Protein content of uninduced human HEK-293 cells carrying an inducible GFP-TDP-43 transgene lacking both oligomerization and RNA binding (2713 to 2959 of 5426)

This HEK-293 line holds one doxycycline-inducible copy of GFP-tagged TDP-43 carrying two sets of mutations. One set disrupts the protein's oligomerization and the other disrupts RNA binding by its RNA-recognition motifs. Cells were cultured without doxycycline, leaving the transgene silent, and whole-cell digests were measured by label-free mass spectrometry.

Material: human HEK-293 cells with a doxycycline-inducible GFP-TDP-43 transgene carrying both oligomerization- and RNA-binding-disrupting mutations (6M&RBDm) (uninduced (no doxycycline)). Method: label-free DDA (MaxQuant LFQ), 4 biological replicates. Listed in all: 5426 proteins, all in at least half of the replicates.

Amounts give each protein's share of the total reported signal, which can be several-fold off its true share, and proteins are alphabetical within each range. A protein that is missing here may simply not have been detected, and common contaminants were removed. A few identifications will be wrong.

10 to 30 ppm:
{"Gene name": "ABCC4", "Description": "ATP-binding cassette sub-family C member 4"}
{"Gene name": "ACBD5", "Description": "Acyl-CoA-binding domain-containing protein 5"}
{"Gene name": "AKAP9", "Description": "A-kinase anchor protein 9"}
{"Gene name": "ALCAM", "Description": "CD166 antigen"}
{"Gene name": "ALDH4A1", "Description": "Delta-1-pyrroline-5-carboxylate dehydrogenase, mitochondrial"}
{"Gene name": "ALG5", "Description": "Dolichyl-phosphate beta-glucosyltransferase"}
{"Gene name": "ANKFY1", "Description": "Rabankyrin-5"}
{"Gene name": "ANXA3", "Description": "Annexin A3"}
{"Gene name": "AP3M1", "Description": "AP-3 complex subunit mu-1"}
{"Gene name": "APP", "Description": "Amyloid-beta precursor protein"}
{"Gene name": "ARHGAP22", "Description": "Rho GTPase-activating protein 22"}
{"Gene name": "ASB6", "Description": "Ankyrin repeat and SOCS box protein 6"}
{"Gene name": "ATF7IP", "Description": "Activating transcription factor 7-interacting protein 1"}
{"Gene name": "ATG7", "Description": "Ubiquitin-like modifier-activating enzyme ATG7"}
{"Gene name": "BAZ2A", "Description": "Bromodomain adjacent to zinc finger domain protein 2A"}
{"Gene name": "BCR", "Description": "Breakpoint cluster region protein"}
{"Gene name": "BIRC6", "Description": "Dual E2 ubiquitin-conjugating enzyme/E3 ubiquitin-protein ligase BIRC6"}
{"Gene name": "BST2", "Description": "Bone marrow stromal antigen 2"}
{"Gene name": "C11orf98", "Description": "Uncharacterized protein C11orf98"}
{"Gene name": "C12orf57", "Description": "Protein C10"}
{"Gene name": "C5orf22", "Description": "UPF0489 protein C5orf22"}
{"Gene name": "CALCOCO2", "Description": "Calcium-binding and coiled-coil domain-containing protein 2"}
{"Gene name": "CASP3", "Description": "Caspase-3"}
{"Gene name": "CAV1", "Description": "Caveolin-1"}
{"Gene name": "CCDC50", "Description": "Coiled-coil domain-containing protein 50"}
{"Gene name": "CCNK", "Description": "Cyclin-K"}
{"Gene name": "CD276", "Description": "CD276 antigen"}
{"Gene name": "CD9", "Description": "CD9 antigen"}
{"Gene name": "CDK9", "Description": "Cyclin-dependent kinase 9"}
{"Gene name": "CELF1", "Description": "CUGBP Elav-like family member 1"}
{"Gene name": "CEP131", "Description": "Centrosomal protein of 131 kDa"}
{"Gene name": "CETN2", "Description": "Centrin-2"}
{"Gene name": "CFAP36", "Description": "Cilia- and flagella-associated protein 36"}
{"Gene name": "CHD1L", "Description": "Chromodomain-helicase-DNA-binding protein 1-like"}
{"Gene name": "CHMP2B", "Description": "Charged multivesicular body protein 2b"}
{"Gene name": "CIZ1", "Description": "Cip1-interacting zinc finger protein"}
{"Gene name": "CMBL", "Description": "Carboxymethylenebutenolidase homolog"}
{"Gene name": "CMC1", "Description": "COX assembly mitochondrial protein homolog"}
{"Gene name": "CMTR1", "Description": "Cap-specific mRNA (nucleoside-2'-O-)-methyltransferase 1"}
{"Gene name": "CNOT9", "Description": "CCR4-NOT transcription complex subunit 9"}
{"Gene name": "CRK", "Description": "Adapter molecule crk"}
{"Gene name": "CRYZL1", "Description": "Quinone oxidoreductase-like protein 1"}
{"Gene name": "CTCF", "Description": "Transcriptional repressor CTCF"}
{"Gene name": "CWC15", "Description": "Spliceosome-associated protein CWC15 homolog"}
{"Gene name": "CYFIP2", "Description": "Cytoplasmic FMR1-interacting protein 2"}
{"Gene name": "CYRIB", "Description": "CYFIP-related Rac1 interactor B"}
{"Gene name": "DAD1", "Description": "Dolichyl-diphosphooligosaccharide--protein glycosyltransferase subunit DAD1"}
{"Gene name": "DBT", "Description": "Lipoamide acyltransferase component of branched-chain alpha-keto acid dehydrogenase complex, mitochondrial"}
{"Gene name": "DCAF13", "Description": "DDB1- and CUL4-associated factor 13"}
{"Gene name": "DHX33", "Description": "ATP-dependent RNA helicase DHX33"}
{"Gene name": "DHX8", "Description": "ATP-dependent RNA helicase DHX8"}
{"Gene name": "DICER1", "Description": "Endoribonuclease Dicer"}
{"Gene name": "DMAP1", "Description": "DNA methyltransferase 1-associated protein 1"}
{"Gene name": "DNAJC21", "Description": "DnaJ homolog subfamily C member 21"}
{"Gene name": "DNPEP", "Description": "Aspartyl aminopeptidase"}
{"Gene name": "DOHH", "Description": "Deoxyhypusine hydroxylase"}
{"Gene name": "DRG2", "Description": "Developmentally-regulated GTP-binding protein 2"}
{"Gene name": "DUS3L", "Description": "tRNA-dihydrouridine(47) synthase [NAD(P)(+)]-like"}
{"Gene name": "DYNC2H1", "Description": "Cytoplasmic dynein 2 heavy chain 1"}
{"Gene name": "EHMT1", "Description": "Histone-lysine N-methyltransferase EHMT1"}
{"Gene name": "ELMO2", "Description": "Engulfment and cell motility protein 2"}
{"Gene name": "EMC2", "Description": "ER membrane protein complex subunit 2"}
{"Gene name": "EMC7", "Description": "Endoplasmic reticulum membrane protein complex subunit 7"}
{"Gene name": "EPHA2", "Description": "Ephrin type-A receptor 2"}
{"Gene name": "ERGIC2", "Description": "Endoplasmic reticulum-Golgi intermediate compartment protein 2"}
{"Gene name": "ERGIC3", "Description": "Endoplasmic reticulum-Golgi intermediate compartment protein 3"}
{"Gene name": "EXOC5", "Description": "Exocyst complex component 5"}
{"Gene name": "EXOSC9", "Description": "Exosome complex component RRP45"}
{"Gene name": "FDX1", "Description": "Adrenodoxin, mitochondrial"}
{"Gene name": "FKBP15", "Description": "FK506-binding protein 15"}
{"Gene name": "FLOT1", "Description": "Flotillin-1"}
{"Gene name": "FRG1", "Description": "Protein FRG1"}
{"Gene name": "FYCO1", "Description": "FYVE and coiled-coil domain-containing protein 1"}
{"Gene name": "GADD45GIP1", "Description": "Large ribosomal subunit protein mL64"}
{"Gene name": "GCDH", "Description": "Glutaryl-CoA dehydrogenase, mitochondrial"}
{"Gene name": "GEMIN4", "Description": "Gem-associated protein 4"}
{"Gene name": "GGA1", "Description": "ADP-ribosylation factor-binding protein GGA1"}
{"Gene name": "GIPC1", "Description": "PDZ domain-containing protein GIPC1"}
{"Gene name": "GLG1", "Description": "Golgi apparatus protein 1"}
{"Gene name": "GMDS", "Description": "GDP-mannose 4,6 dehydratase"}
{"Gene name": "GMPPA", "Description": "Mannose-1-phosphate guanylyltransferase regulatory subunit alpha"}
{"Gene name": "GNE", "Description": "Bifunctional UDP-N-acetylglucosamine 2-epimerase/N-acetylmannosamine kinase"}
{"Gene name": "GNL1", "Description": "Guanine nucleotide-binding protein-like 1"}
{"Gene name": "GOPC", "Description": "Golgi-associated PDZ and coiled-coil motif-containing protein"}
{"Gene name": "GSE1", "Description": "Genetic suppressor element 1"}
{"Gene name": "GSN", "Description": "Gelsolin"}
{"Gene name": "HDGFL3", "Description": "Hepatoma-derived growth factor-related protein 3"}
{"Gene name": "HEBP1", "Description": "Heme-binding protein 1"}
{"Gene name": "HLA-C", "Description": "HLA class I histocompatibility antigen, C alpha chain"}
{"Gene name": "HLCS", "Description": "Biotin--protein ligase"}
{"Gene name": "HSPBP1", "Description": "Hsp70-binding protein 1"}
{"Gene name": "HTATIP2", "Description": "Protein HTATIP2"}
{"Gene name": "HYPK", "Description": "Huntingtin-interacting protein K"}
{"Gene name": "IAH1", "Description": "Isoamyl acetate-hydrolyzing esterase 1 homolog"}
{"Gene name": "IDH3G", "Description": "Isocitrate dehydrogenase [NAD] subunit gamma, mitochondrial"}
{"Gene name": "INTS13", "Description": "Integrator complex subunit 13"}
{"Gene name": "INTS14", "Description": "Integrator complex subunit 14"}
{"Gene name": "INTS3", "Description": "Integrator complex subunit 3"}
{"Gene name": "ITPR3", "Description": "Inositol 1,4,5-trisphosphate-gated calcium channel ITPR3"}
{"Gene name": "KCTD15", "Description": "BTB/POZ domain-containing protein KCTD15"}
{"Gene name": "KIAA2013", "Description": "Uncharacterized protein KIAA2013"}
{"Gene name": "KIF22", "Description": "Kinesin-like protein KIF22"}
{"Gene name": "KIF3A", "Description": "Kinesin-like protein KIF3A"}
{"Gene name": "KIF5C", "Description": "Kinesin heavy chain isoform 5C"}
{"Gene name": "KLC4", "Description": "Kinesin light chain 4"}
{"Gene name": "LARS2", "Description": "Leucine--tRNA ligase, mitochondrial"}
{"Gene name": "LGALSL", "Description": "Galectin-related protein"}
{"Gene name": "LIMD1", "Description": "LIM domain-containing protein 1"}
{"Gene name": "LSR", "Description": "Lipolysis-stimulated lipoprotein receptor"}
{"Gene name": "MAP7D1", "Description": "MAP7 domain-containing protein 1"}
{"Gene name": "MED17", "Description": "Mediator of RNA polymerase II transcription subunit 17"}
{"Gene name": "METTL1", "Description": "tRNA (guanine-N(7)-)-methyltransferase"}
{"Gene name": "MIEN1", "Description": "Migration and invasion enhancer 1"}
{"Gene name": "MORF4L2", "Description": "Mortality factor 4-like protein 2"}
{"Gene name": "MRM3", "Description": "rRNA methyltransferase 3, mitochondrial"}
{"Gene name": "MRPL28", "Description": "Large ribosomal subunit protein bL28m"}
{"Gene name": "MRPL4", "Description": "Large ribosomal subunit protein uL4m"}
{"Gene name": "MRPS11", "Description": "Small ribosomal subunit protein uS11m"}
{"Gene name": "MRPS18A", "Description": "Large ribosomal subunit protein mL66"}
{"Gene name": "MRPS5", "Description": "Small ribosomal subunit protein uS5m"}
{"Gene name": "MSI1", "Description": "RNA-binding protein Musashi homolog 1"}
{"Gene name": "MTA3", "Description": "Metastasis-associated protein MTA3"}
{"Gene name": "MTARC1", "Description": "Mitochondrial amidoxime-reducing component 1"}
{"Gene name": "MYD88", "Description": "Myeloid differentiation primary response protein MyD88"}
{"Gene name": "NAA35", "Description": "N-alpha-acetyltransferase 35, NatC auxiliary subunit"}
{"Gene name": "NCAPD3", "Description": "Condensin-2 complex subunit D3"}
{"Gene name": "NCOA5", "Description": "Nuclear receptor coactivator 5"}
{"Gene name": "NDRG2", "Description": "Protein NDRG2"}
{"Gene name": "NDUFB5", "Description": "NADH dehydrogenase [ubiquinone] 1 beta subcomplex subunit 5, mitochondrial"}
{"Gene name": "NDUFB8", "Description": "NADH dehydrogenase [ubiquinone] 1 beta subcomplex subunit 8, mitochondrial"}
{"Gene name": "NDUFS4", "Description": "NADH dehydrogenase [ubiquinone] iron-sulfur protein 4, mitochondrial"}
{"Gene name": "NECTIN2", "Description": "Nectin-2"}
{"Gene name": "NELFCD", "Description": "Negative elongation factor C/D"}
{"Gene name": "NELFE", "Description": "Negative elongation factor E"}
{"Gene name": "NPTN", "Description": "Neuroplastin"}
{"Gene name": "NR3C1", "Description": "Glucocorticoid receptor"}
{"Gene name": "NRAS", "Description": "GTPase NRas"}
{"Gene name": "NRBP1", "Description": "Nuclear receptor-binding protein"}
{"Gene name": "NT5C3B", "Description": "7-methylguanosine phosphate-specific 5'-nucleotidase"}
{"Gene name": "NUBP1", "Description": "Cytosolic Fe-S cluster assembly factor NUBP1"}
{"Gene name": "NUP188", "Description": "Nucleoporin NUP188"}
{"Gene name": "OCIAD2", "Description": "OCIA domain-containing protein 2"}
{"Gene name": "OPTN", "Description": "Optineurin"}
{"Gene name": "OSBPL11", "Description": "Oxysterol-binding protein-related protein 11"}
{"Gene name": "OTUD5", "Description": "OTU domain-containing protein 5"}
{"Gene name": "OTUD6B", "Description": "Deubiquitinase OTUD6B"}
{"Gene name": "PAK1", "Description": "Serine/threonine-protein kinase PAK 1"}
{"Gene name": "PARG", "Description": "Poly(ADP-ribose) glycohydrolase"}
{"Gene name": "PAXX", "Description": "Protein PAXX"}
{"Gene name": "PFDN4", "Description": "Prefoldin subunit 4"}
{"Gene name": "PHC2", "Description": "Polyhomeotic-like protein 2"}
{"Gene name": "PHF10", "Description": "PHD finger protein 10"}
{"Gene name": "PHF14", "Description": "PHD finger protein 14"}
{"Gene name": "PIGS", "Description": "GPI-anchor transamidase component PIGS"}
{"Gene name": "PINX1", "Description": "PIN2/TERF1-interacting telomerase inhibitor 1"}
{"Gene name": "PLBD2", "Description": "Putative phospholipase B-like 2"}
{"Gene name": "PLXNB2", "Description": "Plexin-B2"}
{"Gene name": "PMF1", "Description": "Polyamine-modulated factor 1"}
{"Gene name": "PNO1", "Description": "RNA-binding protein PNO1"}
{"Gene name": "POLR1B", "Description": "DNA-directed RNA polymerase I subunit RPA2"}
{"Gene name": "POLR2J/POLR2J3/POLR2J2", "Description": "DNA-directed RNA polymerase II subunit RPB11-a"}
{"Gene name": "POM121C", "Description": "Nuclear envelope pore membrane protein POM 121C"}
{"Gene name": "PPHLN1", "Description": "Periphilin-1"}
{"Gene name": "PPM1A", "Description": "Protein phosphatase 1A"}
{"Gene name": "PPP4C", "Description": "Serine/threonine-protein phosphatase 4 catalytic subunit"}
{"Gene name": "PPP4R1", "Description": "Serine/threonine-protein phosphatase 4 regulatory subunit 1"}
{"Gene name": "PRCC", "Description": "Proline-rich protein PRCC"}
{"Gene name": "PREPL", "Description": "Prolyl endopeptidase-like"}
{"Gene name": "PRPF38B", "Description": "Pre-mRNA-splicing factor 38B"}
{"Gene name": "PRXL2A", "Description": "Peroxiredoxin-like 2A"}
{"Gene name": "PSMG1", "Description": "Proteasome assembly chaperone 1"}
{"Gene name": "PTPN13", "Description": "Tyrosine-protein phosphatase non-receptor type 13"}
{"Gene name": "PTPN23", "Description": "Tyrosine-protein phosphatase non-receptor type 23"}
{"Gene name": "PTPRF", "Description": "Receptor-type tyrosine-protein phosphatase F"}
{"Gene name": "RAB11FIP1", "Description": "Rab11 family-interacting protein 1"}
{"Gene name": "RAB1B", "Description": "Ras-related protein Rab-1B"}
{"Gene name": "RAB21", "Description": "Ras-related protein Rab-21"}
{"Gene name": "RAB8B", "Description": "Ras-related protein Rab-8B"}
{"Gene name": "RAPGEF1", "Description": "Rap guanine nucleotide exchange factor 1"}
{"Gene name": "RIOK1", "Description": "Serine/threonine-protein kinase RIO1"}
{"Gene name": "RIOK2", "Description": "Serine/threonine-protein kinase RIO2"}
{"Gene name": "RNF214", "Description": "RING finger protein 214"}
{"Gene name": "ROCK1", "Description": "Rho-associated protein kinase 1"}
{"Gene name": "RPS23", "Description": "Small ribosomal subunit protein uS12"}
{"Gene name": "RSBN1L", "Description": "Lysine-specific demethylase RSBN1L"}
{"Gene name": "SAAL1", "Description": "Protein SAAL1"}
{"Gene name": "SBF1", "Description": "Myotubularin-related protein 5"}
{"Gene name": "SCD", "Description": "Stearoyl-CoA desaturase"}
{"Gene name": "SDF2L1", "Description": "Stromal cell-derived factor 2-like protein 1"}
{"Gene name": "SDSL", "Description": "Serine dehydratase-like"}
{"Gene name": "SEC61A1", "Description": "Protein transport protein Sec61 subunit alpha isoform 1"}
{"Gene name": "SELENOF", "Description": "Selenoprotein F"}
{"Gene name": "SETD7", "Description": "Histone-lysine N-methyltransferase SETD7"}
{"Gene name": "SH3BGRL3", "Description": "SH3 domain-binding glutamic acid-rich-like protein 3"}
{"Gene name": "SLC2A1", "Description": "Solute carrier family 2, facilitated glucose transporter member 1"}
{"Gene name": "SLC35A4", "Description": "SLC35A4 upstream open reading frame protein"}
{"Gene name": "SLC7A5", "Description": "Large neutral amino acids transporter small subunit 1"}
{"Gene name": "SMAD5/SMAD1", "Description": "Mothers against decapentaplegic homolog 5"}
{"Gene name": "SMARCAD1", "Description": "SWI/SNF-related matrix-associated actin-dependent regulator of chromatin subfamily A containing DEAD/H box 1"}
{"Gene name": "SMARCD1", "Description": "SWI/SNF-related matrix-associated actin-dependent regulator of chromatin subfamily D member 1"}
{"Gene name": "SMG8", "Description": "Nonsense-mediated mRNA decay factor SMG8"}
{"Gene name": "SNAP29", "Description": "Synaptosomal-associated protein 29"}
{"Gene name": "SOAT1", "Description": "Sterol O-acyltransferase 1"}
{"Gene name": "SPATS2", "Description": "Spermatogenesis-associated serine-rich protein 2"}
{"Gene name": "SPDL1", "Description": "Protein Spindly"}
{"Gene name": "SPTLC1", "Description": "Serine palmitoyltransferase 1"}
{"Gene name": "SSU72", "Description": "RNA polymerase II subunit A C-terminal domain phosphatase SSU72"}
{"Gene name": "STAM2", "Description": "Signal transducing adapter molecule 2"}
{"Gene name": "STEEP1", "Description": "STING ER exit protein"}
{"Gene name": "STT3B", "Description": "Dolichyl-diphosphooligosaccharide--protein glycosyltransferase subunit STT3B"}
{"Gene name": "SUGP1", "Description": "SURP and G-patch domain-containing protein 1"}
{"Gene name": "SYNE2", "Description": "Nesprin-2"}
{"Gene name": "TAB1", "Description": "TGF-beta-activated kinase 1 and MAP3K7-binding protein 1"}
{"Gene name": "TACO1", "Description": "Translational activator of cytochrome c oxidase 1"}
{"Gene name": "TBK1", "Description": "Serine/threonine-protein kinase TBK1"}
{"Gene name": "TFB2M", "Description": "Dimethyladenosine transferase 2, mitochondrial"}
{"Gene name": "TIMM8A", "Description": "Mitochondrial import inner membrane translocase subunit Tim8 A"}
{"Gene name": "TIMM8B", "Description": "Mitochondrial import inner membrane translocase subunit Tim8 B"}
{"Gene name": "TNKS1BP1", "Description": "182 kDa tankyrase-1-binding protein"}
{"Gene name": "TRPS1", "Description": "Zinc finger transcription factor Trps1"}
{"Gene name": "TSN", "Description": "Translin"}
{"Gene name": "TSR2", "Description": "Pre-rRNA-processing protein TSR2 homolog"}
{"Gene name": "TTC27", "Description": "Tetratricopeptide repeat protein 27"}
{"Gene name": "TUBGCP4", "Description": "Gamma-tubulin complex component 4"}
{"Gene name": "UBE2Q1", "Description": "Ubiquitin-conjugating enzyme E2 Q1"}
{"Gene name": "UBE3C", "Description": "Ubiquitin-protein ligase E3C"}
{"Gene name": "UBFD1", "Description": "Ubiquitin domain-containing protein UBFD1"}
{"Gene name": "UQCRQ", "Description": "Cytochrome b-c1 complex subunit 8"}
{"Gene name": "URB2", "Description": "Unhealthy ribosome biogenesis protein 2 homolog"}
{"Gene name": "USP19", "Description": "Ubiquitin carboxyl-terminal hydrolase 19"}
{"Gene name": "USP8", "Description": "Ubiquitin carboxyl-terminal hydrolase 8"}
{"Gene name": "VMP1", "Description": "Vacuole membrane protein 1"}
{"Gene name": "VPS16", "Description": "Vacuolar protein sorting-associated protein 16 homolog"}
{"Gene name": "VPS37B", "Description": "Vacuolar protein sorting-associated protein 37B"}
{"Gene name": "WDR62", "Description": "WD repeat-containing protein 62"}
{"Gene name": "XRN1", "Description": "5'-3' exoribonuclease 1"}
{"Gene name": "YBEY", "Description": "Endoribonuclease YbeY"}
{"Gene name": "ZC3H4", "Description": "Zinc finger CCCH domain-containing protein 4"}
{"Gene name": "ZC3HC1", "Description": "Zinc finger C3HC-type protein 1"}
{"Gene name": "ZEB1", "Description": "Zinc finger E-box-binding homeobox 1"}
{"Gene name": "ZMYND8", "Description": "MYND-type zinc finger-containing chromatin reader ZMYND8"}
{"Gene name": "ZNF280C", "Description": "Zinc finger protein 280C"}
{"Gene name": "ZNF281", "Description": "Zinc finger protein 281"}
{"Gene name": "ZNF593", "Description": "Zinc finger protein 593"}
{"Gene name": "ZNF830", "Description": "Zinc finger protein 830"}
{"Gene name": "ZNHIT6", "Description": "Box C/D snoRNA protein 1"}
{"Gene name": "ZWILCH", "Description": "Protein zwilch homolog"}